**Oryza sativa Os03g0773800 Malate dehydrogenase**

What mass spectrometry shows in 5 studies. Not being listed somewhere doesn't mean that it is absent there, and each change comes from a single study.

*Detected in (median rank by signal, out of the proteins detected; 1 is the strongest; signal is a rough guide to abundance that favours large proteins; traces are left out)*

- leaf; #150 of 7800 (3 studies, 67 to 800)
- seedling; #160 of 4200 (1 study)
- seed; #1600 of 6000 (1 study)

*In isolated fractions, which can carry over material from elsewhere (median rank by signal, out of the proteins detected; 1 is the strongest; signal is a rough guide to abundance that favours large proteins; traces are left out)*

- chloroplasts, membranes; #110 of 440 (1 study)

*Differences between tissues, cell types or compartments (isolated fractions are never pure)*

- seed vs leaf [Oryza sativa]: 2.1× lower (n=3)